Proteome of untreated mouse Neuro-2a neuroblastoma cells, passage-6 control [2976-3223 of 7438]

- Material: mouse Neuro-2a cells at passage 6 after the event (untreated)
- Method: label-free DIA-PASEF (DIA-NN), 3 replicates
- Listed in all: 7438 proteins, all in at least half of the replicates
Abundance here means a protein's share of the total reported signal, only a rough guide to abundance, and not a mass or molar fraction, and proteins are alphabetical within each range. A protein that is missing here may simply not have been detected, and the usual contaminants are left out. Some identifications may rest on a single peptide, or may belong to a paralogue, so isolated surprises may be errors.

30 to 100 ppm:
- 1110065P20Rik (Uncharacterized protein C1orf122 homolog) [B1ARW8]
- 8030474K03Rik (RIKEN cDNA 8030474K03 gene) [E9Q4Y8]
- Abcb7 (Iron-sulfur clusters transporter ABCB7, mitochondrial) [Q61102]
- Abhd10 (Palmitoyl-protein thioesterase ABHD10, mitochondrial) [Q6PE15]
- Acad8 (Isobutyryl-CoA dehydrogenase, mitochondrial) [Q9D7B6]
- Acy1 (Aminoacylase-1) [Q99JW2]
- Adam10 (Disintegrin and metalloproteinase domain-containing protein 10) [O35598]
- Ahcyl1 (S-adenosylhomocysteine hydrolase-like protein 1) [Q80SW1]
- Aip (AH receptor-interacting protein) [O08915]
- Ak6 (Adenylate kinase isoenzyme 6) [Q8VCP8]
- Akap11 (A kinase (PRKA) anchor protein 11) [E9Q777]
- Akr1a1 (Aldo-keto reductase family 1 member A1) [Q9JII6]
- Akr1b10 (Aldo-keto reductase family 1, member B10 (aldose reductase)) [G5E895]
- Aldh4a1 (Delta-1-pyrroline-5-carboxylate dehydrogenase, mitochondrial) [Q8CHT0]
- Ampd2 (AMP deaminase 2) [Q9DBT5]
- Anapc1 (Anaphase-promoting complex subunit 1) [P53995]
- Ankrd11 (Ankyrin repeat domain-containing protein 11) [E9Q4F7]
- Ankrd46 (Ankyrin repeat domain-containing protein 46) [Q8BTZ5]
- Anln (Anillin) [Q8K298]
- Ano10 (Anoctamin-10) [Q8BH79]
- Ap3s2 (AP-3 complex subunit sigma-2) [Q8BSZ2]
- Arfrp1 (ADP-ribosylation factor-related protein 1) [Q8BXL7]
- Arhgap1 (Rho GTPase-activating protein 1) [Q5FWK3]
- Armc1 (Armadillo repeat-containing protein 1) [Q9D7A8]
- Atp1a2 (Sodium/potassium-transporting ATPase subunit alpha-2) [Q6PIE5]
- B4galt1 (Beta-1,4-galactosyltransferase 1) [P15535]
- Bak1 (Bcl-2 homologous antagonist/killer) [O08734]
- Bcl7a (B-cell CLL/lymphoma 7 protein family member A) [Q9CXE2]
- Bcl7b/Bcl7a/Bcl7c (B-cell CLL/lymphoma 7 protein family member B) [Q921K9]
- Bex1 (Protein BEX1) [Q9R224]
- Bmp2k (BMP-2-inducible protein kinase) [Q91Z96]
- Brd8 (Bromodomain-containing protein 8) [Q8R3B7]
- Brpf1 (Peregrin) [B2RRD7]
- Bud13 (BUD13 homolog) [Q8R149]
- Capn2 (Calpain-2 catalytic subunit) [O08529]
- Cbx4 (E3 SUMO-protein ligase CBX4) [O55187]
- Ccdc134 (Coiled-coil domain-containing protein 134) [Q8C7V8]
- Ccnk (Cyclin-K) [O88874]
- Cdca3 (Cell division cycle-associated protein 3) [Q99M54]
- Cenpq (Centromere protein Q) [Q9CPQ5]
- Cep63 (Centrosomal protein of 63 kDa) [Q3UPP8]
- Clip2 (CAP-Gly domain-containing linker protein 2) [Q9Z0H8]
- Clybl (Citramalyl-CoA lyase, mitochondrial) [Q8R4N0]
- Cnnm3 (Metal transporter CNNM3) [Q32NY4]
- Cnrip1 (CB1 cannabinoid receptor-interacting protein 1) [Q5M8N0]
- Cobll1 (Cordon-bleu protein-like 1) [Q3UMF0]
- Cpe (Carboxypeptidase E) [Q00493]
- Csnk1a1 (Casein kinase I isoform alpha) [Q8BK63]
- Csrp2 (Cysteine and glycine-rich protein 2) [P97314]
- Cul1 (Cullin-1) [Q9WTX6]
- Cyb5r1 (NADH-cytochrome b5 reductase 1) [Q9DB73]
- Daam1 (Disheveled-associated activator of morphogenesis 1) [Q8BPM0]
- Dctn5 (Dynactin subunit 5) [Q9QZB9]
- Derpc (Decreased expression in renal and prostate cancer protein) [P0CG14]
- Dhx33 (ATP-dependent RNA helicase DHX33) [Q80VY9]
- Dhx9 (DEAH box protein 9) [A0A087WPL5]
- Dido1 (Death-inducer obliterator 1) [Q8C9B9]
- Dkk3 (Dickkopf-related protein 3) [Q9QUN9]
- Dnajb2/Dnajb6 (DnaJ homolog subfamily B member 2) [Q9QYI5]
- Dnm2/Dnm3 (Dynamin-2) [P39054]
- Dnph1 (5-hydroxymethyl-dUMP N-hydrolase) [Q80VJ3]
- Dpp3 (Dipeptidyl peptidase 3) [Q99KK7]
- Dppa2 (Developmental pluripotency-associated protein 2) [Q9CWH0]
- Dsn1 (Kinetochore-associated protein DSN1 homolog) [Q9CYC5]
- Dync1li2 (Cytoplasmic dynein 1 light intermediate chain 2) [Q6PDL0]
- Efcab14 (EF-hand calcium-binding domain-containing protein 14) [Q8BGQ6]
- Eif4g1 (Eukaryotic translation initiation factor 4 gamma 1) [E9PVC5]
- Elmod2 (ELMO domain-containing protein 2) [Q8BGF6]
- Entpd6 (Ectonucleoside triphosphate diphosphohydrolase 6) [Q3U0P5]
- Ep400 (E1A-binding protein p400) [F6R9G0]
- Ercc3 (General transcription and DNA repair factor IIH helicase/translocase subunit XPB) [P49135]
- Ercc6l (DNA excision repair protein ERCC-6-like) [Q8BHK9]
- Erich1 (Glutamate-rich 1) [E9PY43]
- Exoc6b (Exocyst complex component 6B) [A6H5Z3]
- Fads3 (Fatty acid desaturase 3) [Q9JJE7]
- Fam168a (Protein FAM168A) [Q8BGZ2]
- Fam234b (Protein FAM234B) [Q8BYI8]
- Fam32a (Protein FAM32A) [Q9CR80]
- Fam3a (Protein FAM3A) [Q9D8T0]
- Fdx2 (Ferredoxin-2, mitochondrial) [Q9CPW2]
- Fhl3 (Four and a half LIM domains protein 3) [Q9R059]
- Flot1 (Flotillin-1) [O08917]
- Fndc3b (Fibronectin type III domain-containing protein 3B) [A0A0R4J0H8]
- Galns (N-acetylgalactosamine-6-sulfatase) [Q571E4]
- Galnt7 (N-acetylgalactosaminyltransferase 7) [Q80VA0]
- Gdap1 (Ganglioside-induced differentiation-associated protein 1) [O88741]
- Get4 (Golgi to ER traffic protein 4 homolog) [Q9D1H7]
- Gfpt1 (Glutamine--fructose-6-phosphate aminotransferase [isomerizing] 1) [P47856]
- Gfus (GDP-L-fucose synthase) [P23591]
- Gga1 (ADP-ribosylation factor-binding protein GGA1) [Q8R0H9]
- Gins2 (DNA replication complex GINS protein PSF2) [Q9D600]
- Golga1 (Golgin subfamily A member 1) [Q9CW79]
- Golga3 (Golgin subfamily A member 3) [P55937]
- Gphn (Gephyrin) [Q8BUV3]
- Gstz1 (Maleylacetoacetate isomerase) [Q9WVL0]
- Hagh (Hydroxyacylglutathione hydrolase, mitochondrial) [Q99KB8]
- Haus3 (HAUS augmin-like complex subunit 3) [Q8QZX2]
- Hmbs (Porphobilinogen deaminase) [P22907]
- Hnrnpa2b1 (Heterogeneous nuclear ribonucleoproteins A2/B1) [A0A0N4SUM2]
- Hnrnpul1 (Heterogeneous nuclear ribonucleoprotein U-like protein 1) [Q8VDM6]
- Hook3 (Protein Hook homolog 3) [Q8BUK6]
- Iba57 (Iron-sulfur cluster assembly factor IBA57, mitochondrial) [Q8CAK1]
- Igf1r (Insulin-like growth factor 1 receptor) [Q60751]
- Igsf8 (Immunoglobulin superfamily member 8) [Q8R366]
- Ilk (Scaffold protein ILK) [O55222]
- Impdh1 (Inosine-5'-monophosphate dehydrogenase 1) [P50096]
- Ing2 (Inhibitor of growth protein 2) [Q9ESK4]
- Ing3 (Inhibitor of growth protein 3) [Q8VEK6]
- Ints3 (Integrator complex subunit 3) [Q7TPD0]
- Jam3 (Junctional adhesion molecule C) [Q9D8B7]
- Kat8 (Histone acetyltransferase KAT8) [Q9D1P2]
- Kcmf1 (E3 ubiquitin-protein ligase KCMF1) [Q80UY2]
- Kidins220 (Kinase D-interacting substrate 220) [A0A1Y7VME9]
- Kif20b (Kinesin-like protein KIF20B) [Q80WE4]
- Kirrel1 (Kin of IRRE-like protein 1) [Q80W68]
- Klc1 (Kinesin light chain) [Q7TNF4]
- Lama4 (Laminin subunit alpha-4) [P97927]
- Lgalsl (Galectin-related protein) [Q8VED9]
- Lipt2 (Octanoyl-[acyl-carrier-protein]:protein N-octanoyltransferase LIPT2, mitochondrial) [Q9D009]
- Lsm14b (Protein LSM14 homolog B) [Q8CGC4]
- Ltv1 (Protein LTV1 homolog) [Q6NSQ7]
- Lzic (Protein LZIC) [Q8K3C3]
- Man1b1 (Endoplasmic reticulum mannosyl-oligosaccharide 1,2-alpha-mannosidase) [A2AJ15]
- Map2k1 (Dual specificity mitogen-activated protein kinase kinase 1) [P31938]
- Map2k2 (Dual specificity mitogen-activated protein kinase kinase 2) [Q63932]
- Mavs (Mitochondrial antiviral-signaling protein) [Q8VCF0]
- Mcl1 (Induced myeloid leukemia cell differentiation protein Mcl-1 homolog) [P97287]
- Meaf6 (Chromatin modification-related protein MEAF6) [Q2VPQ9]
- Mrps14 (Small ribosomal subunit protein uS14m) [Q9CR88]
- Msh2 (DNA mismatch repair protein Msh2) [P43247]
- Mtif2 (Translation initiation factor IF-2, mitochondrial) [Q91YJ5]
- Mto1 (5-taurinomethyluridine-[tRNA] synthase subunit MTO1, mitochondrial) [Q923Z3]
- Mtus1 (Microtubule-associated tumor suppressor 1 homolog) [Q5HZI1]
- Naa20 (N-alpha-acetyltransferase 20) [P61600]
- Ncapd2 (Condensin complex subunit 1) [Q8K2Z4]
- Nckap1 (Nck-associated protein 1) [P28660]
- Ndc1 (Nucleoporin NDC1) [Q8VCB1]
- Nedd8 (Ubiquitin-like protein NEDD8) [P29595]
- Nmral1 (NmrA-like family domain-containing protein 1) [Q8K2T1]
- Nptxr (Neuronal pentraxin receptor) [Q99J85]
- Nsmce1 (Non-structural maintenance of chromosomes element 1 homolog) [Q9D720]
- Nt5c3a (Cytosolic 5'-nucleotidase 3A) [Q9D020]
- Nt5dc1 (5'-nucleotidase domain-containing protein 1) [Q8C5P5]
- Ntrk3 (NT-3 growth factor receptor) [Q6VNS1]
- Nudt16l1 (Tudor-interacting repair regulator protein) [Q8VHN8]
- Numa1 (Nuclear mitotic apparatus protein 1) [F6ZQA3]
- Nup85 (Nuclear pore complex protein Nup85) [Q8R480]
- Orc1 (Origin recognition complex subunit 1) [Q9Z1N2]
- P2rx4 (P2X purinoceptor 4) [Q9JJX6]
- Paip2/Paip2b (Polyadenylate-binding protein-interacting protein 2) [Q9D6V8]
- Pbdc1 (Protein PBDC1) [Q9D0B6]
- Pcbd2 (Pterin-4-alpha-carbinolamine dehydratase 2) [Q9CZL5]
- Pcsk1n (ProSAAS) [Q9QXV0]
- Pcyt1a (Choline-phosphate cytidylyltransferase A) [P49586]
- Pdcl3 (Phosducin-like protein 3) [Q8BVF2]
- Pex11b (Peroxisomal membrane protein 11B) [Q9Z210]
- Pex19 (Peroxisomal biogenesis factor 19) [Q8VCI5]
- Pgm1 (Phosphoglucomutase-1) [Q9D0F9]
- Phf3 (PHD finger protein 3) [B2RQG2]
- Plxna1/Plxna2 (Plexin-A1) [P70206]
- Polr1b (DNA-directed RNA polymerase I subunit RPA2) [P70700]
- Polr3b (DNA-directed RNA polymerase III subunit RPC2) [P59470]
- Pou2f3/Pou2f1 (POU domain, class 2, transcription factor 3) [P31362]
- Ppfia3 (Liprin-alpha-3) [P60469]
- Ppp1r2 (Protein phosphatase inhibitor 2) [Q9DCL8]
- Prkab1/Prkab2 (5'-AMP-activated protein kinase subunit beta-1) [Q9R078]
- Prmt5 (Protein arginine N-methyltransferase 5) [Q8CIG8]
- Prrc1 (Protein PRRC1) [Q3UPH1]
- Psmb8 (Proteasome subunit beta type-8) [P28063]
- Psmf1 (Proteasome inhibitor PI31 subunit) [Q8BHL8]
- Ptgfrn (Prostaglandin F2 receptor negative regulator) [Q9WV91]
- Pygm/Pygb (Glycogen phosphorylase, muscle form) [Q9WUB3]
- Q9CRC3 (UPF0235 protein C15orf40 homolog)
- Qrich1 (Transcriptional regulator QRICH1) [Q3UA37]
- Rab33b (Ras-related protein Rab-33B) [O35963]
- Rad18 (E3 ubiquitin-protein ligase RAD18) [Q9QXK2]
- Ranbp3 (Ran-binding protein 3) [Q9CT10]
- Rbbp5 (Retinoblastoma-binding protein 5) [Q8BX09]
- Rbm33 (RNA-binding protein 33) [Q9CXK9]
- Rbm38 (RNA-binding protein 38) [Q62176]
- Relch (RAB11-binding protein RELCH) [Q148V7]
- Retreg3 (Reticulophagy regulator 3) [Q9CQV4]
- Rexo4 (RNA exonuclease 4) [Q6PAQ4]
- Rfc5 (Replication factor C subunit 5) [Q9D0F6]
- Rhoc (Rho-related GTP-binding protein RhoC) [Q62159]
- Rhox4a (Reproductive homeobox 4G) [Q2MDG0]
- Rida (2-iminobutanoate/2-iminopropanoate deaminase) [P52760]
- Rif1 (Telomere-associated protein RIF1) [Q6PR54]
- Rps6ka3 (Ribosomal protein S6 kinase alpha-3) [P18654]
- Rtn4ip1 (NAD(P)H oxidoreductase RTN4IP1, mitochondrial) [Q924D0]
- Sardh (Sarcosine dehydrogenase, mitochondrial) [Q99LB7]
- Sdr39u1 (Epimerase family protein SDR39U1) [Q5M8N4]
- Sec23b (Protein transport protein Sec23B) [Q9D662]
- Sec24b (Sec24-related gene family, member B (S. cerevisiae)) [Q80ZX0]
- Septin6 (Septin-6) [Q9R1T4]
- Serinc1 (Serine incorporator 1) [Q9QZI8]
- Sgsm3 (Small G protein signaling modulator 3) [Q8VCZ6]
- Sh3gl2/Sh3gl1 (Endophilin-A1) [Q62420]
- Slc12a4 (Solute carrier family 12 member 4) [Q9JIS8]
- Slc30a9 (Proton-coupled zinc antiporter SLC30A9, mitochondrial) [Q5IRJ6]
- Slc33a1 (Acetyl-coenzyme A transporter 1) [Q99J27]
- Slc38a10 (Solute carrier family 38 member 10) [Q5I012]
- Slc7a3 (Cationic amino acid transporter 3) [P70423]
- Snap29 (Synaptosomal-associated protein 29) [Q9ERB0]
- Snf8 (Vacuolar-sorting protein SNF8) [Q9CZ28]
- Soat1 (Sterol O-acyltransferase 1) [Q61263]
- Sord (Sorbitol dehydrogenase) [Q64442]
- Spcs1 (Microsomal signal peptidase 12 kDa subunit) [A0A2I3BQG3]
- Spen (Msx2-interacting protein) [Q62504]
- Spice1 (Spindle and centriole-associated protein 1) [Q8C804]
- Sri (Sorcin) [Q6P069]
- Srp19 (Signal recognition particle 19 kDa protein) [G5E8T3]
- Ssbp3 (Single-stranded DNA-binding protein 3) [Q9D032]
- St3gal4 (CMP-N-acetylneuraminate-beta-galactosamide-alpha-2,3-sialyltransferase 4) [Q91Y74]
- Stam (Signal transducing adapter molecule 1) [P70297]
- Stk39 (STE20/SPS1-related proline-alanine-rich protein kinase) [Q9Z1W9]
- Stxbp3 (Syntaxin-binding protein 3) [Q60770]
- Suv39h1 (Histone-lysine N-methyltransferase SUV39H1) [O54864]
- Suz12 (Polycomb protein Suz12) [Q80U70]
- Taf3 (Transcription initiation factor TFIID subunit 3) [Q5HZG4]
- Tead2/Tead3/Tead1/… (Transcriptional enhancer factor TEF-4) [P48301]
- Tex10 (Testis-expressed protein 10) [Q3URQ0]
- Thumpd3 (tRNA (guanine(6)-N(2))-methyltransferase THUMP3) [P97770]
- Tm7sf3 (Transmembrane 7 superfamily member 3) [Q9CRG1]
- Tmem120a (Transmembrane protein 120A) [Q8C1E7]
- Tnks1bp1 (182 kDa tankyrase-1-binding protein) [P58871]
- Tom1 (Target of Myb1 membrane trafficking protein) [O88746]
- Trim25 (E3 ubiquitin/ISG15 ligase TRIM25) [Q61510]
- Trmt2a (tRNA (uracil-5-)-methyltransferase homolog A) [Q8BNV1]
- Tsc22d1/Tsc22d2 (TSC22 domain family protein 1) [P62500]
- Ttc33 (Tetratricopeptide repeat protein 33) [Q9D6K7]
- Ube2v1 (Ubiquitin-conjugating enzyme E2 variant 1) [Q9CZY3]
- Ube4b (Ubiquitin conjugation factor E4 B) [Q9ES00]
- Uri1 (Unconventional prefoldin RPB5 interactor) [Q3TLD5]
- Usp15 (Ubiquitin carboxyl-terminal hydrolase 15) [Q8R5H1]
- Utp25 (U3 small nucleolar RNA-associated protein 25 homolog) [Q8BTT6]
- Vezf1 (Vascular endothelial zinc finger 1) [Q5SXC4]
- Vps11 (Vacuolar protein sorting-associated protein 11 homolog) [Q91W86]
- Washc1 (WASH complex subunit 1) [Q8VDD8]
- Wdfy1 (WD repeat and FYVE domain-containing protein 1) [E9Q4P1]
- Wdr55 (WD repeat-containing protein 55) [Q9CX97]
- Wfs1 (Wolframin) [P56695]
- Wiz (Protein Wiz) [F6ZBR8]
- Xrcc5 (X-ray repair cross-complementing protein 5) [P27641]
- Yif1b (Protein YIF1B) [Q9CX30]
- Ythdf1 (YTH domain-containing family protein 1) [P59326]
- Znf319 (Zinc finger protein 319) [Q9ERR8]
- Zpr1 (Zinc finger protein ZPR1) [Q62384]